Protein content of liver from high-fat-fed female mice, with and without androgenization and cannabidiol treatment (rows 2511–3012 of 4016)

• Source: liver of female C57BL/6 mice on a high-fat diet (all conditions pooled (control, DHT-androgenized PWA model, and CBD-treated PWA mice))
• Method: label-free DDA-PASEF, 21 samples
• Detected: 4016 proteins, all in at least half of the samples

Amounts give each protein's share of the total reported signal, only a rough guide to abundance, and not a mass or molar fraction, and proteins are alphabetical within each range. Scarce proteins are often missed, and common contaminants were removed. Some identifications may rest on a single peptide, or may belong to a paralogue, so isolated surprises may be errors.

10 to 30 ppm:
• Abca8b
• Abcb10
• Abcc3
• Abcd1
• Abcd2
• Abhd16a
• Abhd6
• Abi3
• Abraxas2
• Acnat2
• Acot7
• Acp2
• Acp5
• Acsf3
• Actl6a
• Actr1a
• Ada
• Add1
• Adrm1
• Adss1
• Agmo
• Agt
• Akr1e2
• Amdhd2
• Aox1
• Ap1m1
• Ap1s1
• Ap2s1
• Ap3b1
• Apip
• Arfgap1
• Arhgef12
• Arhgef6
• Arl15
• Arpin
• Aspa
• Atg16l1
• Atp12a
• Atp13a1
• Atp6v0a1
• Uncharacterized protein C1orf122 homolog (B1ARW8)
• B4galt1
• Bcl2l1
• Bgn
• Bloc1s4
• Bloc1s5
• Bnip3
• Bnip3l
• Bola3
• Brox
• Bsdc1
• Btd
• C1galt1
• C5
• Ca1
• Ca14
• Cab39
• Camp
• Capn1
• Cbx3
• Ccar2
• Ccdc134
• Cd82
• Cdc73
• Cdh1
• Cdkn2c
• Ceacam1
• Cenpv
• Cfb
• Cfh
• Cgnl1
• Chchd1
• Chmp6
• Ciao2a
• Ciao3
• Cirbp
• Clcc1
• Cldn3
• Clec2d
• Clip1
• Clpb
• Clptm1
• Cmc1
• Cmpk2
• Cnot1
• Cnot10
• Cnot3
• Col6a1
• Commd1
• Commd4
• Commd7
• Cops5
• Coq4
• Coro1c
• Cox20
• Cox7a1
• Cpn2
• Cst3
• Ctdsp1
• Ctif
• Ctso
• Cul4a
• Cyp17a1
• Cyp20a1
• Dazap1
• Dcaf11
• Dcn
• Ddx19a
• Ddx42
• Ddx46
• Dennd10
• Derl1
• Derl2
• Diaph2
• Dlg3
• Dnajc15
• Dpep1
• Dr1
• Drg1
• Drg2
• Dsc2
• Eepd1
• Efnb1
• Ehd4
• Eif2b2
• Eif4a3
• Emc3
• Eml4
• Enoph1
• Eny2
• Epdr1
• Erlin1
• Erlin2
• Ermp1
• Esyt1
• Etfbkmt
• Exoc3
• Exoc4
• Exog
• Exosc8
• F9
• Fadd
• Fam25a
• Fam3c
• Fam98a
• Fcho2
• Fen1
• Fhip2a
• Flad1
• Fmo2
• Fn3krp
• Fnbp1
• Fnta
• Gak
• Galk2
• Gatc
• Gatd1
• Gcc1
• Gch1
• Gfm2
• Gfpt1
• Gga1
• Ggcx
• Ggt5
• Ghitm
• Gid8
• Gigyf2
• Gipc1
• Glg1
• Glmp
• Gltpd2
• Gmppa
• Gna13
• Gnpda1
• Golga3
• Gosr2
• Gpkow
• Gpld1
• Gps1
• Gyg1
• Hccs
• Hcls1
• Hdhd2
• Hfe
• Hnrnpll
• Hook2
• Hs1bp3
• Hypk
• Iba57
• Idh3g
• Ifih1
• Ifitm2
• Ighg1
• Igkv6-17
• Il1rap
• Ilf2
• Inf2
• Insr
• Ipo7
• Isg15
• Itgb2
• Itih1
• Itm2b
• Itsn2
• Kctd12
• Kctd19
• Kgd4
• Kif21a
• Kras
• Ktn1
• Lamtor2
• Larp4
• Lcat
• Ldah
• Ldhb
• Lgals3bp
• Lgalsl
• Lims1
• Lman2l
• Lnpk
• Lsm12
• Lsm14a
• Lsm2
• Lss
• Luc7l3
• Lyplal1
• Magi1
• Maip1
• Mapk9
• Mapre3
• Mcat
• Mcrip2
• Mgat1
• Mgmt
• Mid1ip1
• Mipep
• Mlxipl
• Mme
• Mmgt1
• Mocos
• Mon2
• Mprip
• Mrpl22
• Mrpl23
• Mrpl27
• Mrpl32
• Mrpl34
• Mrpl4
• Mrpl47
• Mrpl57
• Mrps10
• Mrps15
• Mrps2
• Mrps21
• Mrps25
• Mrps27
• Mrps34
• Mrps6
• Mrps7
• Mrps9
• Msmo1
• Msrb1
• mt-Nd3
• Mtfr1l
• Mthfd1l
• Mthfs
• Mtnd1
• Mtnd4
• Mtor
• Mup17
• Mvk
• Myo18a
• Myo6
• Naa10
• Nasp
• Nde1
• Ndrg1
• Ndufa11
• Ndufaf1
• Necap2
• Nectin2
• Nemf
• Neu1
• Nfib
• Nhlrc2
• Npc1
• Npc2
• Npl
• Nrn1
• Nubpl
• Nucks1
• Nudcd2
• Nudt8
• Nudt9
• Nup214
• Nup54
• Nup62
• Nup98
• Ocln
• Odr4
• Ogt
• Osbpl1a
• Otud6b
• Otulin
• Oxsm
• Ig gamma-2A chain C region secreted form (P01864)
• Paf1
• Parp12
• Pdk2
• Pet117
• Pfas
• Pfkl
• Pgm2
• Pgm3
• Pgpep1
• Pitrm1
• Pkp2
• Plch1
• Pld4
• Plekha6
• Pnkp
• Pnn
• Pnpt1
• Poglut1
• Poldip3
• Polr2b
• Polr2c
• Ppfibp2
• Ppm1f
• Ppme1
• Ppox
• Ppp1r21
• Ppp2r5a
• Ppp2r5e
• Ppp3r1
• Ppp4r2
• Ppp6r3
• Prkaa2
• Prkab1
• Prkacb
• Prpf3
• Pspc1
• Ptk2
• Ptp4a1
• Ptpn6
• Purb
• Pygb
• Glutaredoxin-like protein C5orf63 homolog (Q9CWB7)
• Mitochondrial protein C2orf69 homolog (Q9D9H8)
• Rab10
• Rab21
• Rab3gap2
• Rab5b
• Rabep2
• Rabggtb
• Rabl6
• Rac2
• Rai14
• Ranbp3
• Rbm10
• Rbm12
• Rbm14
• Rcc1
• Rela
• Reps1
• Reps2
• Rfk
• Rhog
• Rnf126
• Rnf181
• Rnmt
• Rnps1
• Rock1
• Rock2
• Rpl37a
• Rras
• Rtf1
• Rtn4ip1
• Rxra
• S100a8
• Safb2
• Sap18
• Sart1
• Scamp3
• Sdc1
• Sdf4
• Sdhaf2
• Sel1l
• Selenbp2
• Septin4
• Serpinb1a
• Serpind1
• Sf3b3
• Sf3b5
• Sf3b6
• Sfxn5
• Sh3glb2
• Shc1
• Sirt2
• Slc22a1
• Slc25a16
• Slc25a42
• Slc35a3
• Slc38a4
• Slc39a14
• Slc6a13
• Slco2b1
• Slk
• Sltm
• Smarcb1
• Smarcc1
• Smc1a
• Smim12
• Snap47
• Snapin
• Snrpf
• Sntb2
• Snx7
• Spic
• Srd5a1
• Srr
• Srrm2
• Stam
• Stam2
• Stard4
• Stk24
• Strbp
• Strn3
• Stx5
• Stxbp3
• Sugct
• Sumo2
• Susd2
• Svil
• Swap70
• Tcea3
• Tcof1
• Tfr2
• Thumpd1
• Thy1
• Tjp3
• Tm7sf2
• Tm9sf2
• Tm9sf3
• Tmed1
• Tmed2
• Tmem11
• Tmem214
• Tmem38b
• Tmem97
• Tmlhe
• Tmprss6
• Tmx2
• Tollip
• Tomm22
• Tomm5
• Tomm6
• Tppp
• Tra2a
• Trappc2
• Trim14
• Trim25
• Triobp
• Trip4
• Tsfm
• Tspan9
• Tuba1c
• Tymp
• Ubap2l
• Ube2g1
• Ube2v2
• Ubqln2
• Ubqln4
• Ubxn7
• Ufsp2
• Upf1
• Uqcc2
• Use1
• Usp15
• Usp16
• Usp39
• Usp47
• Vac14
• Vasp
• Vbp1
• Vmp1
• Vps4a
• Washc1
• Wdr11
• Wnk1
• Xpc
• Xpnpep3
• Xpo1
• Xrn1
• Xrn2
• Yipf5
• Ylpm1
• Ythdf1
• Zc3h11a
• Zc3hav1
• Zdhhc5
• Zyx